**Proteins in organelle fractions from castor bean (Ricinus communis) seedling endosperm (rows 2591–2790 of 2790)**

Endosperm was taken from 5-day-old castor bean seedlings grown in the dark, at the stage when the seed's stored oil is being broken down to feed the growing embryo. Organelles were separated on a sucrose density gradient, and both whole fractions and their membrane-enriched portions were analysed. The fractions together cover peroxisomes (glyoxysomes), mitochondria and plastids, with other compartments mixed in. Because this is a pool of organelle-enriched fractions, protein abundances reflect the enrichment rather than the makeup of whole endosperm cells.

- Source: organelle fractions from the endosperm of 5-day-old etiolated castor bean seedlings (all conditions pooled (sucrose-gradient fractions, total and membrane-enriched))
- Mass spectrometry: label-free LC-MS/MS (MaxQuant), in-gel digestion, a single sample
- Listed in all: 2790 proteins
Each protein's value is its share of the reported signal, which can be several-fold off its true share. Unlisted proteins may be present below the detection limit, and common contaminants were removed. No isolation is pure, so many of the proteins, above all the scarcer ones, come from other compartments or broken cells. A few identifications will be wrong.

| rank | gene name | name | amount (ppm) |
| --- | --- | --- | --- |
| 2591 | RCOM_0036960 | Eukaryotic translation initiation factor 3 subunit, putative | 1.2 |
| 2592 | RCOM_1078400 | Translation initiation factor, putative | 1.2 |
| 2593 | RCOM_1582870 | Fibrillarin, putative | 1.2 |
| 2594 | RCOM_0843050 | DNA helicase | 1.1 |
| 2595 | RCOM_1030560 | Delta-aminolevulinic acid dehydratase | 1.1 |
| 2596 | RCOM_1444740 | Cystathionine beta-lyase, putative | 1.1 |
| 2597 | RCOM_1444500 | phosphoribosyl-ATP diphosphatase | 1.1 |
| 2598 | RCOM_1082900 | ALBINO3-like protein 1, chloroplastic | 1.1 |
| 2599 | RCOM_1505480 | Corticosteroid 11-beta-dehydrogenase, putative | 1.1 |
| 2600 | atpF | ATP synthase subunit b, chloroplastic | 1.1 |
| 2601 | RCOM_0185260 | AP-5 complex subunit zeta-1 | 1.1 |
| 2602 | RCOM_1435740 | Clathrin coat adaptor ap3 medium chain, putative | 1.1 |
| 2603 | RCOM_1512230 | alpha-1,2-Mannosidase | 1.1 |
| 2604 | RCOM_0657260 | tryptophan--tRNA ligase | 1.1 |
| 2605 | RCOM_1333600 | Synaptotagmin, putative | 1.1 |
| 2606 | RCOM_1556250 | Exocyst component Exo84 C-terminal domain-containing protein | 1.1 |
| 2607 | RCOM_1399300 | Hydrolase, putative | 1.1 |
| 2608 | rpl16 | 50S ribosomal protein L16, chloroplastic | 1.1 |
| 2609 | RCOM_0252900 | Stem-specific protein TSJT1, putative | 1.1 |
| 2610 | RCOM_1721240 | Vesicle-associated membrane protein, putative | 1.1 |
| 2611 | RCOM_0881720 | Calcineurin B-like protein | 1 |
| 2612 | RCOM_1619090 | Serine/threonine protein kinase, putative | 1 |
| 2613 | RCOM_0494130 | Sodium-bile acid cotransporter, putative | 1 |
| 2614 | RCOM_0290880 | Anthranilate N-benzoyltransferase protein, putative | 1 |
| 2615 | RCOM_0259210 | 60S ribosomal protein L14, putative | 1 |
| 2616 | RCOM_0515660 | Inosine-uridine preferring nucleoside hydrolase, putative | 1 |
| 2617 | RCOM_1615830 | Uncharacterized protein | 1 |
| 2618 | RCOM_0799200 | Catalytic, putative | 1 |
| 2619 | RCOM_1176250 | Acetylglucosaminyltransferase, putative | 1 |
| 2620 | RCOM_1614640 | Dead box ATP-dependent RNA helicase, putative | 1 |
| 2621 | RCOM_0903650 | Pyridoxal phosphate homeostasis protein | 1 |
| 2622 | RCOM_0558540 | Protein translocase secy subunit, putative | 1 |
| 2623 | RCOM_1148800 | THO complex subunit 2 | 0.99 |
| 2624 | RCOM_1548470 | DUF26 domain-containing protein 2, putative | 0.99 |
| 2625 | RCOM_1467120 | O-fucosyltransferase family protein | 0.99 |
| 2626 | RCOM_0524370 | Hexosyltransferase | 0.99 |
| 2627 | RCOM_1264010 | Chitinase 1, putative | 0.99 |
| 2628 | RCOM_1072140 | WD-repeat protein, putative | 0.98 |
| 2629 | RCOM_0753060 | aspartate carbamoyltransferase | 0.98 |
| 2630 | RCOM_0176310 | DUF21 domain-containing protein | 0.96 |
| 2631 | RCOM_1525390 | Serine-threonine protein kinase, plant-type, putative | 0.96 |
| 2632 | RCOM_0539160 | S-locus-specific glycoprotein, putative | 0.96 |
| 2633 | RCOM_1166010 | Mitochondrial import inner membrane translocase subunit | 0.96 |
| 2634 | RCOM_1038420 | phosphoribosylaminoimidazolesuccinocarboxamide synthase | 0.95 |
| 2635 | RCOM_1209610 | Thioredoxin m(Mitochondrial)-type, putative | 0.95 |
| 2636 | RCOM_0888260 | WD_REPEATS_REGION domain-containing protein | 0.94 |
| 2637 | RCOM_0542310 | Pre-mRNA-processing protein prp39, putative | 0.94 |
| 2638 | RCOM_0798150 | Serine/threonine-protein phosphatase 2A 55 kDa regulatory subunit B | 0.94 |
| 2639 | RCOM_1082470 | Cytochrome P450, putative | 0.94 |
| 2640 | RCOM_1175490 | Multidrug resistance-associated protein 2, 6 (Mrp2, 6), abc-transoprter, putative | 0.93 |
| 2641 | RCOM_1247670 | GMP synthase (glutamine-hydrolyzing) | 0.93 |
| 2642 | RCOM_0605940 | Acetolactate synthase, putative | 0.93 |
| 2643 | RCOM_1278160 | ATPase, vacuolar ER assembly factor, Vma12 | 0.92 |
| 2644 | RCOM_1173930 | dihydroorotase | 0.92 |
| 2645 | RCOM_0192750 | 50S ribosomal protein L19, putative | 0.92 |
| 2646 | RCOM_1356650 | Chaperone protein dnaJ, putative | 0.9 |
| 2647 | RCOM_1589250 | D-3-phosphoglycerate dehydrogenase | 0.9 |
| 2648 | RCOM_1168720 | Xenotropic and polytropic murine leukemia virus receptor pho1, putative | 0.89 |
| 2649 | RCOM_1494880 | glutathione transferase | 0.89 |
| 2650 | RCOM_0702360 | Transferase, transferring glycosyl groups, putative | 0.89 |
| 2651 | RCOM_0314550 | Uncharacterized protein | 0.89 |
| 2652 | RCOM_0364900 | Methionyl-tRNA synthetase, putative | 0.88 |
| 2653 | RCOM_0174310 | Glycosyl hydrolase family 95 N-terminal domain-containing protein | 0.87 |
| 2654 | RCOM_0417070 | Uncharacterized protein | 0.87 |
| 2655 | RCOM_0658880 | Dynamin, putative | 0.85 |
| 2656 | RCOM_0225990 | Short chain alcohol dehydrogenase, putative | 0.85 |
| 2657 | RCOM_1488110 | Profilin | 0.84 |
| 2658 | RCOM_1448980 | Beta-galactosidase | 0.84 |
| 2659 | RCOM_1452380 | NAD(P)H dehydrogenase (quinone) | 0.83 |
| 2660 | RCOM_0670150 | Cucumber peeling cupredoxin, putative | 0.83 |
| 2661 | RCOM_1538430 | UV-induced protein uvi31, putative | 0.83 |
| 2662 | RCOM_0223340 | Alcohol dehydrogenase, putative | 0.83 |
| 2663 | RCOM_1512940 | 5-formyltetrahydrofolate cyclo-ligase | 0.83 |
| 2664 | RCOM_1682350 | Glycerate dehydrogenase, putative | 0.83 |
| 2665 | RCOM_0711510 | Xylem serine proteinase 1, putative | 0.82 |
| 2666 | RCOM_0797290 | UDP-sulfoquinovose synthase, putative | 0.81 |
| 2667 | RCOM_1074580 | Acetylglucosaminyltransferase, putative | 0.81 |
| 2668 | RCOM_1578810 | Mg-protoporphyrin IX chelatase | 0.8 |
| 2669 | RCOM_1502390 | GTP-binding protein YPTM2 | 0.8 |
| 2670 | RCOM_0874940 | Pentatricopeptide repeat-containing protein, putative | 0.8 |
| 2671 | RCOM_0811350 | Alcohol dehydrogenase, putative | 0.8 |
| 2672 | RCOM_1248770 | 5-oxoprolinase, putative | 0.8 |
| 2673 | RCOM_1251280 | Trehalose-6-phosphate synthase, putative | 0.8 |
| 2674 | RCOM_1122740 | Uncharacterized protein | 0.8 |
| 2675 | RCOM_0977470 | Protein CHAPERONE-LIKE PROTEIN OF POR1, chloroplastic | 0.8 |
| 2676 | RCOM_1196080 | Molybdopterin cofactor sulfurase, putative | 0.79 |
| 2677 | RCOM_0911940 | Lactoylglutathione lyase, putative | 0.79 |
| 2678 | RCOM_1685830 | Osmotin, putative | 0.79 |
| 2679 | RCOM_1613810 | Cop9 signalosome complex subunit, putative | 0.79 |
| 2680 | RCOM_1451410 | amidophosphoribosyltransferase | 0.78 |
| 2681 | RCOM_0815980 | Nardilysin | 0.78 |
| 2682 | RCOM_0619440 | Uncharacterized protein | 0.78 |
| 2683 | RCOM_1584630 | Xylulose kinase | 0.78 |
| 2684 | RCOM_1612160 | Nucleotide binding protein, putative | 0.77 |
| 2685 | RCOM_1216160 | Abc transporter, putative | 0.76 |
| 2686 | RCOM_0268570 | galactinol--sucrose galactosyltransferase | 0.75 |
| 2687 | RCOM_0522750 | Cellulose synthase, putative | 0.75 |
| 2688 | RCOM_1435490 | 2-deoxyglucose-6-phosphate phosphatase, putative | 0.75 |
| 2689 | RCOM_1602080 | Cinnamoyl-CoA reductase, putative | 0.74 |
| 2690 | RCOM_1515340 | 50S ribosomal protein L3, putative | 0.74 |
| 2691 | RCOM_1083710 | Hydrolase, hydrolyzing O-glycosyl compounds, putative | 0.73 |
| 2692 | petA | Cytochrome f | 0.73 |
| 2693 | RCOM_0982360 | Ubiquitin-conjugating enzyme E2 G, putative | 0.73 |
| 2694 | RCOM_0995430 | O-fucosyltransferase family protein | 0.73 |
| 2695 | RCOM_0797770 | Abscisic acid receptor PYL2 | 0.72 |
| 2696 | RCOM_0864950 | Clathrin coat associated protein ap-50, putative | 0.7 |
| 2697 | RCOM_0063820 | Protein DETOXIFICATION | 0.7 |
| 2698 | RCOM_1437500 | CBS domain-containing protein | 0.69 |
| 2699 | RCOM_1721230 | Uncharacterized protein | 0.69 |
| 2700 | RCOM_0251340 | Flavin-containing monooxygenase | 0.69 |
| 2701 | RCOM_0820360 | Nucleotide binding protein, putative | 0.68 |
| 2702 | RCOM_0610410 | Translational activator GCN1, putative | 0.68 |
| 2703 | RCOM_0867170 | Pectin acetylesterase | 0.68 |
| 2704 | RCOM_1678560 | 26S proteasome regulatory subunit S3, putative | 0.67 |
| 2705 | RCOM_0913950 | Protein binding protein, putative | 0.67 |
| 2706 | RCOM_1506190 | Ubiquitin-like modifier-activating enzyme 5 | 0.67 |
| 2707 | RCOM_1436650 | Cysteine desulfurylase, putative | 0.67 |
| 2708 | RCOM_0585680 | Inositol-1,4,5-trisphosphate 5-phosphatase 4 | 0.66 |
| 2709 | RCOM_1599360 | Alba domain-containing protein | 0.66 |
| 2710 | RCOM_0044210 | Zinc finger protein, putative | 0.66 |
| 2711 | RCOM_1589620 | Polyadenylate-binding protein | 0.66 |
| 2712 | RCOM_0017890 | peptide-methionine (S)-S-oxide reductase | 0.65 |
| 2713 | RCOM_0888230 | Diphosphomevalonate decarboxylase | 0.65 |
| 2714 | RCOM_1434190 | Eukaryotic translation initiation factor 3 subunit A | 0.64 |
| 2715 | RCOM_1048380 | Asparagine--tRNA ligase, putative | 0.63 |
| 2716 | RCOM_0768890 | G domain-containing protein | 0.63 |
| 2717 | RCOM_1356410 | Methyltransferase type 11 domain-containing protein | 0.61 |
| 2718 | RCOM_0843760 | O-fucosyltransferase family protein | 0.61 |
| 2719 | RCOM_1312920 | UBX domain-containing protein, putative | 0.61 |
| 2720 | RCOM_1023280 | Transferase, transferring glycosyl groups, putative | 0.6 |
| 2721 | RCOM_1508030 | Ribonucleoprotein, chloroplast, putative | 0.59 |
| 2722 | RCOM_1602850 | DNA repair RAD52-like protein 1, mitochondrial | 0.58 |
| 2723 | RCOM_0254030 | DNA double-strand break repair rad50 ATPase, putative | 0.58 |
| 2724 | RCOM_0342830 | Pyruvate kinase | 0.58 |
| 2725 | RCOM_1600140 | Guanine nucleotide exchange factor P532, putative | 0.58 |
| 2726 | RCOM_1018060 | Beta-galactosidase | 0.57 |
| 2727 | RCOM_0750500 | Hydrolase, hydrolyzing O-glycosyl compounds, putative | 0.57 |
| 2728 | RCOM_0769360 | Methylenetetrahydrofolate dehydrogenase, putative | 0.57 |
| 2729 | RCOM_0993480 | NHL repeat-containing protein | 0.57 |
| 2730 | RCOM_1469930 | Chaperone clpb, putative | 0.55 |
| 2731 | RCOM_0979870 | (S)-ureidoglycine aminohydrolase cupin domain-containing protein | 0.55 |
| 2732 | RCOM_1711490 | Protein tolB | 0.54 |
| 2733 | RCOM_1330480 | Receptor protein kinase CLAVATA1, putative | 0.54 |
| 2734 | RCOM_1307010 | Phytoene dehydrogenase | 0.53 |
| 2735 | RCOM_1610510 | Cytochrome P450 | 0.52 |
| 2736 | RCOM_0902640 | coproporphyrinogen oxidase | 0.52 |
| 2737 | RCOM_1124350 | Choline transporter-like protein | 0.52 |
| 2738 | RCOM_0092370 | Uncharacterized protein | 0.52 |
| 2739 | RCOM_1217300 | Arylacetamide deacetylase, putative | 0.51 |
| 2740 | RCOM_0363260 | Vacuolar protein sorting-associated protein 35 | 0.51 |
| 2741 | RCOM_1482370 | Protein YIP | 0.51 |
| 2742 | RCOM_0495890 | ATP-dependent clp protease ATP-binding subunit clpx, putative | 0.51 |
| 2743 | RCOM_1334650 | Nucleic acid binding protein, putative | 0.5 |
| 2744 | RCOM_1078960 | Peptidyl-prolyl cis-trans isomerase | 0.49 |
| 2745 | RCOM_0036850 | PCI domain-containing protein | 0.49 |
| 2746 | RCOM_1514820 | Uncharacterized protein | 0.48 |
| 2747 | RCOM_1355820 | Uncharacterized protein | 0.48 |
| 2748 | RCOM_0530980 | Steroid nuclear receptor, ligand-binding | 0.47 |
| 2749 | RCOM_1121800 | Short-chain type dehydrogenase, putative | 0.47 |
| 2750 | RCOM_0308790 | Pepsin A, putative | 0.46 |
| 2751 | RCOM_0905060 | Protein sufB, putative | 0.46 |
| 2752 | RCOM_0820840 | Aspartic proteinase nepenthesin-2, putative | 0.46 |
| 2753 | RCOM_1503780 | Signal recognition particle subunit SRP68 | 0.45 |
| 2754 | RCOM_0498810 | Coronatine-insensitive protein, putative | 0.45 |
| 2755 | RCOM_0801750 | Phosphatase yidA, putative | 0.44 |
| 2756 | RCOM_0495920 | Tip120, putative | 0.43 |
| 2757 | RCOM_0220620 | PPPDE domain-containing protein | 0.43 |
| 2758 | RCOM_1303610 | Imidazole glycerol phosphate synthase hisHF | 0.43 |
| 2759 | RCOM_0893440 | Polyadenylate-binding protein 1-B-binding protein | 0.41 |
| 2760 | RCOM_0274300 | Glycosyltransferase family 92 protein | 0.4 |
| 2761 | RCOM_0839990 | Threonine dehydratase | 0.4 |
| 2762 | RCOM_0591060 | Probable bifunctional methylthioribulose-1-phosphate dehydratase/enolase-phosphatase E1 | 0.39 |
| 2763 | RCOM_1228290 | Non-specific serine/threonine protein kinase | 0.39 |
| 2764 | RCOM_1593840 | Cytochrome P450, putative | 0.39 |
| 2765 | RCOM_1518000 | Tocopherol O-methyltransferase, putative | 0.39 |
| 2766 | RCOM_1615780 | ER glycerol-phosphate acyltransferase | 0.38 |
| 2767 | RCOM_1205230 | Membrane-associated 30 kDa protein, chloroplast, putative | 0.38 |
| 2768 | RCOM_0284770 | Fructokinase, putative | 0.36 |
| 2769 | RCOM_0503940 | Actin, putative | 0.34 |
| 2770 | RCOM_1433950 | Pectinesterase-2, putative | 0.33 |
| 2771 | RCOM_1435720 | Alkaline/neutral invertase | 0.32 |
| 2772 | RCOM_1081030 | Urease | 0.32 |
| 2773 | RCOM_1216280 | Thioredoxin reductase | 0.3 |
| 2774 | RCOM_0836490 | Ribonuclease t2, putative | 0.3 |
| 2775 | rps3 | 30S ribosomal protein S3, chloroplastic | 0.29 |
| 2776 | RCOM_1332490 | Patellin-5, putative | 0.29 |
| 2777 | RCOM_0609450 | Calcium ion binding protein, putative | 0.29 |
| 2778 | RCOM_1342040 | mannan endo-1,4-beta-mannosidase | 0.28 |
| 2779 | RCOM_0205920 | Protein arginine N-methyltransferase | 0.28 |
| 2780 | RCOM_0963900 | Ribosomal protein | 0.26 |
| 2781 | RCOM_0431530 | Cytochrome P450, putative | 0.25 |
| 2782 | RCOM_0292060 | Leucine-rich repeat receptor protein kinase EXS, putative | 0.21 |
| 2783 | RCOM_0085480 | Neutral ceramidase | 0.21 |
| 2784 | RCOM_0105590 | Uncharacterized protein | 0.2 |
| 2785 | RCOM_1586470 | Protein binding protein, putative | 0.19 |
| 2786 | RCOM_1618820 | phosphopyruvate hydratase | 0.17 |
| 2787 | RCOM_0513900 | 60S ribosomal protein L44, putative | 0.15 |
| 2788 | RCOM_1591490 | Ribonuclease p/mrp subunit, putative | 0.14 |
| 2789 | RCOM_0803100 | Beta-adaptin-like protein | 0.13 |
| 2790 | RCOM_0697810 | Single-stranded DNA-binding protein WHY1, chloroplastic | 0.12 |